Title: Rattus norvegicus Foxa2 – Forkhead box A2

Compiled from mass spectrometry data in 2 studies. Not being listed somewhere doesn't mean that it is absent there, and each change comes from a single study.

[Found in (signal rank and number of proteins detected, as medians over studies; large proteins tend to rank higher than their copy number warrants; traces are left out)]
* INS-1 832/13 cells; no. 2000 of 3200 (1 study)
* INS-1E cells; no. 3700 of 10000 (1 study)

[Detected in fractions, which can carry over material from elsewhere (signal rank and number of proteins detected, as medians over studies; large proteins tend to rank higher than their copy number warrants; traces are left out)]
* INS-1E cells, nucleus; no. 2000 of 9300 (1 study)
* INS-1E cells, membranes; no. 2300 of 9300 (1 study)

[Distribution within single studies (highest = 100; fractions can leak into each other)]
* fractions of INS-1E cells: nucleus 100, membranes 69, whole 36

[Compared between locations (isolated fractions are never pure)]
* membrane fraction vs total lysate, in Rattus norvegicus INS-1E cells: 1.5x higher (n=3)
* nucleus vs total lysate, in Rattus norvegicus INS-1E cells: 2.6x higher (n=3)